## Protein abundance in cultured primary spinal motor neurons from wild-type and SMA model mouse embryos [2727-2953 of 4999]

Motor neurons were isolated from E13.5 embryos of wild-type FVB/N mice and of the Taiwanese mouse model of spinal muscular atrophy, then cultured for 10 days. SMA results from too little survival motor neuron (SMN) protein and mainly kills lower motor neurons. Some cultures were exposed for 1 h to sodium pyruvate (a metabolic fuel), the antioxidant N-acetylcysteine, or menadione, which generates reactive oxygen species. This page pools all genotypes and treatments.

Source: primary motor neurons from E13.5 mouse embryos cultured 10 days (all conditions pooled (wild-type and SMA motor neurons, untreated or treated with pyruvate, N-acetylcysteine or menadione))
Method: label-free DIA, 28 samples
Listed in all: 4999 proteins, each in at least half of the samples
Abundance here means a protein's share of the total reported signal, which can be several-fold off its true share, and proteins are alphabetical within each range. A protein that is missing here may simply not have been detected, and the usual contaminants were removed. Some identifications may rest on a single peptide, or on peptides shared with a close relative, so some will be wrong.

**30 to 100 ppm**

| gene name | name |
| --- | --- |
| Abcb8 | Mitochondrial potassium channel ATP-binding subunit |
| Abracl | Costars family protein ABRACL |
| Acin1 | Apoptotic chromatin condensation inducer in the nucleus |
| Adgrl2 | Adhesion G protein-coupled receptor L2 |
| Agfg1 | Arf-GAP domain and FG repeat-containing protein 1 |
| Ago2 | Protein argonaute-2 |
| Akap5 | A-kinase anchor protein 5 |
| Alk | ALK tyrosine kinase receptor |
| Anxa11 | Annexin A11 |
| Arfgap2 | ADP-ribosylation factor GTPase-activating protein 2 |
| Arfgef1 | Brefeldin A-inhibited guanine nucleotide-exchange protein 1 |
| Arfgef2 | Brefeldin A-inhibited guanine nucleotide-exchange protein 2 |
| Arhgap5 | Rho GTPase-activating protein 5 |
| Arl10 | ADP-ribosylation factor-like protein 10 |
| Atp13a1 | Endoplasmic reticulum transmembrane helix translocase |
| Bag3 | BAG family molecular chaperone regulator 3 |
| Bcl2l13 | Bcl-2-like protein 13 |
| Bet1l | BET1-like protein |
| Bicd1 | Protein bicaudal D homolog 1 |
| Bles03 | UPF0696 protein C11orf68 homolog |
| Borcs5 | BLOC-1-related complex subunit 5 |
| Brsk1 | Serine/threonine-protein kinase BRSK1 |
| Bsn | Protein bassoon |
| Camsap1 | Calmodulin-regulated spectrin-associated protein 1 |
| Capn5 | Calpain-5 |
| Casd1 | N-acetylneuraminate (7)9-O-acetyltransferase |
| Cav1 | Caveolin-1 |
| Cbln1 | Cerebellin-1 |
| Cd59a | CD59A glycoprotein |
| Cdc26 | Anaphase-promoting complex subunit CDC26 |
| Cfap418 | Cilia- and flagella-associated protein 418 |
| Chgb | Secretogranin-1 |
| Clec16a | Protein CLEC16A |
| Clstn3 | Calsyntenin-3 |
| Cnot1 | CCR4-NOT transcription complex subunit 1 |
| Cnot3 | CCR4-NOT transcription complex subunit 3 |
| Commd10 | COMM domain-containing protein 10 |
| Cplx1 | Complexin-1 |
| Cpne3 | Copine-3 |
| Cpsf2 | Cleavage and polyadenylation specificity factor subunit 2 |
| Cpt2 | Carnitine O-palmitoyltransferase 2, mitochondrial |
| Crb2 | Protein crumbs homolog 2 |
| Csdc2 | Cold shock domain-containing protein C2 |
| Csnk1g3 | Casein kinase I isoform gamma-3 |
| Cstf3 | Cleavage stimulation factor subunit 3 |
| Cx3cl1 | Fractalkine |
| Dbt | Lipoamide acyltransferase component of branched-chain alpha-keto acid dehydrogenase complex, mitochondrial |
| Ddi2 | Protein DDI1 homolog 2 |
| Dennd10 | DENN domain-containing protein 10 |
| Dglucy | D-glutamate cyclase, mitochondrial |
| Dhrs4 | Dehydrogenase/reductase SDR family member 4 |
| Dlg3 | Disks large homolog 3 |
| Dnajb1 | DnaJ homolog subfamily B member 1 |
| Dnajb4 | DnaJ homolog subfamily B member 4 |
| Dnajb6 | DnaJ homolog subfamily B member 6 |
| Dock7 | Dedicator of cytokinesis protein 7 |
| Dpp10 | Inactive dipeptidyl peptidase 10 |
| Eci2 | Enoyl-CoA delta isomerase 2 |
| Ednrb | Endothelin receptor type B |
| Elapor2 | Endosome/lysosome-associated apoptosis and autophagy regulator family member 2 |
| Elmo2 | Engulfment and cell motility protein 2 |
| Elovl4 | Very long chain fatty acid elongase 4 |
| Eny2 | Transcription and mRNA export factor ENY2 |
| Erbb4 | Receptor tyrosine-protein kinase erbB-4 |
| Erlec1 | Endoplasmic reticulum lectin 1 |
| Exoc6b | Exocyst complex component 6B |
| Fahd2a | Oxaloacetate tautomerase Fahd2a, mitochondrial |
| Fat3 | Protocadherin Fat 3 |
| Fbll1 | RNA 2'-O-methyltransferase FBLL1 |
| Fkbp10 | Peptidyl-prolyl cis-trans isomerase FKBP10 |
| Fntb | Protein farnesyltransferase subunit beta |
| Fry | Protein furry homolog |
| Fut8 | Alpha-(1,6)-fucosyltransferase |
| Gabra3 | Gamma-aminobutyric acid receptor subunit alpha-3 |
| Gabrb3 | Gamma-aminobutyric acid receptor subunit beta-3 |
| Gadd45gip1 | Large ribosomal subunit protein mL64 |
| Gcdh | Glutaryl-CoA dehydrogenase, mitochondrial |
| Gdap2 | Ganglioside-induced differentiation-associated protein 2 |
| Gfpt1 | Glutamine--fructose-6-phosphate aminotransferase [isomerizing] 1 |
| Gfra1 | GDNF family receptor alpha-1 |
| Gga1 | ADP-ribosylation factor-binding protein GGA1 |
| Ggps1 | Geranylgeranyl pyrophosphate synthase |
| Gja1 | Gap junction alpha-1 protein |
| Gnpda2 | Glucosamine-6-phosphate deaminase 2 |
| Gpaa1 | GPI-anchor transamidase component GPAA1 |
| Gtpbp1 | GTP-binding protein 1 |
| Hddc2 | 5'-deoxynucleotidase HDDC2 |
| Hikeshi | Protein Hikeshi |
| Hint2 | Adenosine 5'-monophosphoramidase HINT2 |
| Igf2r | Cation-independent mannose-6-phosphate receptor |
| Irs2 | Insulin receptor substrate 2 |
| Itga1 | Integrin alpha-1 |
| Itga6 | Integrin alpha-6 |
| Itga7 | Integrin alpha-7 |
| Jam2 | Junctional adhesion molecule B |
| Kcnd2 | A-type voltage-gated potassium channel KCND2 |
| Kcnip4 | Kv channel-interacting protein 4 |
| Kct2 | Keratinocyte-associated transmembrane protein 2 |
| Kif5a | Kinesin heavy chain isoform 5A |
| Kifap3 | Kinesin-associated protein 3 |
| Kifbp | KIF-binding protein |
| Klhl9 | Kelch-like protein 9 |
| Llgl1 | Lethal(2) giant larvae protein homolog 1 |
| Lsm14b | Protein LSM14 homolog B |
| Madd | MAP kinase-activating death domain protein |
| Magt1 | Dolichyl-diphosphooligosaccharide--protein glycosyltransferase subunit MAGT1 |
| Man2b1 | Lysosomal alpha-mannosidase |
| Mgll | Monoglyceride lipase |
| Mgst3 | Glutathione S-transferase 3, mitochondrial |
| Mix23 | Protein MIX23 |
| Mrpl1 | Large ribosomal subunit protein uL1m |
| Mrpl19 | Large ribosomal subunit protein bL19m |
| Mrpl39 | Large ribosomal subunit protein mL39 |
| Mrpl44 | Large ribosomal subunit protein mL44 |
| Mrpl49 | Large ribosomal subunit protein mL49 |
| Mrpl54 | Large ribosomal subunit protein mL54 |
| Mrps17 | Small ribosomal subunit protein uS17m |
| Mrps18a | Large ribosomal subunit protein mL66 |
| Mrps21 | Small ribosomal subunit protein bS21m |
| Msh6 | DNA mismatch repair protein Msh6 |
| Msra | Mitochondrial peptide methionine sulfoxide reductase |
| Mta1 | Metastasis-associated protein MTA1 |
| Mta3 | Metastasis-associated protein MTA3 |
| Mvb12b | Multivesicular body subunit 12B |
| Mvk | Mevalonate kinase |
| Naa10 | N-alpha-acetyltransferase 10 |
| Naa30 | N-alpha-acetyltransferase 30 |
| Naaa | N-acylethanolamine-hydrolyzing acid amidase |
| Nectin2 | Nectin-2 |
| Nfib | Nuclear factor 1 B-type |
| Nop10 | H/ACA ribonucleoprotein complex subunit 3 |
| Npdc1 | Neural proliferation differentiation and control protein 1 |
| Nrbp2 | Nuclear receptor-binding protein 2 |
| Nsg1 | Neuronal vesicle trafficking-associated protein 1 |
| Nt5c3b | 7-methylguanosine phosphate-specific 5'-nucleotidase |
| Ntn1 | Netrin-1 |
| Nup155 | Nuclear pore complex protein Nup155 |
| Nup35 | Nucleoporin NUP35 |
| Pals1 | Protein PALS1 |
| Pam16 | Mitochondrial import inner membrane translocase subunit TIM16 |
| Pcdhb6 | Protocadherin beta-6 |
| Pde1c | Dual specificity calcium/calmodulin-dependent 3',5'-cyclic nucleotide phosphodiesterase 1C |
| Pdlim2 | PDZ and LIM domain protein 2 |
| Pex19 | Peroxisomal biogenesis factor 19 |
| Pi4k2a | Phosphatidylinositol 4-kinase type 2-alpha |
| Pin4 | Peptidyl-prolyl cis-trans isomerase NIMA-interacting 4 |
| Pitrm1 | Presequence protease, mitochondrial |
| Plxdc2 | Plexin domain-containing protein 2 |
| Pnpt1 | Polyribonucleotide nucleotidyltransferase 1, mitochondrial |
| Podxl2 | Podocalyxin-like protein 2 |
| Pofut2 | GDP-fucose protein O-fucosyltransferase 2 |
| Pon2 | Serum paraoxonase/arylesterase 2 |
| Ppic | Peptidyl-prolyl cis-trans isomerase C |
| Prpf4 | U4/U6 small nuclear ribonucleoprotein Prp4 |
| Prrc2a | Protein PRRC2A |
| Psmb8 | Proteasome subunit beta type-8 |
| Ptprn | Receptor-type tyrosine-protein phosphatase-like N |
| Ptprn2 | Receptor-type tyrosine-protein phosphatase N2 |
| Rab39b | Ras-related protein Rab-39B |
| Ralyl | RNA-binding Raly-like protein |
| Rbm4/Rbm4b | RNA-binding protein 4 |
| Rgs10 | Regulator of G-protein signaling 10 |
| Rhot2 | Mitochondrial Rho GTPase 2 |
| Rmdn3 | Regulator of microtubule dynamics protein 3 |
| RO60 | RNA-binding protein Ro60 |
| Rps6ka3 | Ribosomal protein S6 kinase alpha-3 |
| Saraf | Store-operated calcium entry-associated regulatory factor |
| Scly | Selenocysteine lyase |
| Sec24a | Protein transport protein Sec24A |
| Sec63 | Translocation protein SEC63 homolog |
| Senp3 | Sentrin-specific protease 3 |
| Sf3b5 | Splicing factor 3B subunit 5 |
| Sik3 | Serine/threonine-protein kinase SIK3 |
| Slc12a2 | Solute carrier family 12 member 2 |
| Slc25a32 | Solute carrier family 25 member 32 |
| Slc25a46 | Mitochondrial outer membrane protein SLC25A46 |
| Slc2a13 | Proton myo-inositol cotransporter |
| Slc30a1 | Proton-coupled zinc antiporter SLC30A1 |
| Slc30a3 | Probable proton-coupled zinc antiporter SLC30A3 |
| Slc30a9 | Proton-coupled zinc antiporter SLC30A9, mitochondrial |
| Slc4a10 | Sodium-driven chloride bicarbonate exchanger |
| Slc8a2 | Sodium/calcium exchanger 2 |
| Smad1 | Mothers against decapentaplegic homolog 1 |
| Smarca5 | SWI/SNF-related matrix-associated actin-dependent regulator of chromatin subfamily A member 5 |
| Smarcb1 | SWI/SNF-related matrix-associated actin-dependent regulator of chromatin subfamily B member 1 |
| Snx30 | Sorting nexin-30 |
| Sod3 | Extracellular superoxide dismutase [Cu-Zn] |
| Sorbs3 | Vinexin |
| Sos1 | Son of sevenless homolog 1 |
| Spag9 | C-Jun-amino-terminal kinase-interacting protein 4 |
| Spon1 | Spondin-1 |
| Spryd7 | SPRY domain-containing protein 7 |
| Srsf9 | Serine/arginine-rich splicing factor 9 |
| Stam2 | Signal transducing adapter molecule 2 |
| Stambp | STAM-binding protein |
| Stk24 | Serine/threonine-protein kinase 24 |
| Stx6 | Syntaxin-6 |
| Supt16h | FACT complex subunit SPT16 |
| Taok2 | Serine/threonine-protein kinase TAO2 |
| Tenm1 | Teneurin-1 |
| Thbs1 | Thrombospondin-1 |
| Thoc1 | THO complex subunit 1 |
| Thumpd1 | THUMP domain-containing protein 1 |
| Tmem11 | Transmembrane protein 11, mitochondrial |
| Tmem126a | Transmembrane protein 126A |
| Tmem132a | Transmembrane protein 132A |
| Tmem163 | Transmembrane protein 163 |
| Tmem256 | Transmembrane protein 256 |
| Tmem63b | Mechanosensitive cation channel TMEM63B |
| Tmub1 | Transmembrane and ubiquitin-like domain-containing protein 1 |
| Tnik | Traf2 and NCK-interacting protein kinase |
| Tnks1bp1 | 182 kDa tankyrase-1-binding protein |
| Tprg1l | Tumor protein p63-regulated gene 1-like protein |
| Trappc11 | Trafficking protein particle complex subunit 11 |
| Uap1 | UDP-N-acetylhexosamine pyrophosphorylase |
| Ubap2 | Ubiquitin-associated protein 2 |
| Ubxn4 | UBX domain-containing protein 4 |
| Ufl1 | E3 UFM1-protein ligase 1 |
| Vamp1 | Vesicle-associated membrane protein 1 |
| Vamp3 | Vesicle-associated membrane protein 3 |
| Vcpip1 | Deubiquitinating protein VCPIP1 |
| Vps16 | Vacuolar protein sorting-associated protein 16 homolog |
| Vti1a | Vesicle transport through interaction with t-SNAREs homolog 1A |
| Wdr18 | WD repeat-containing protein 18 |
| Xkr4 | XK-related protein 4 |
| Ythdf2 | YTH domain-containing family protein 2 |
| Zwint | Outer kinetochore KNL1 complex subunit ZWINT |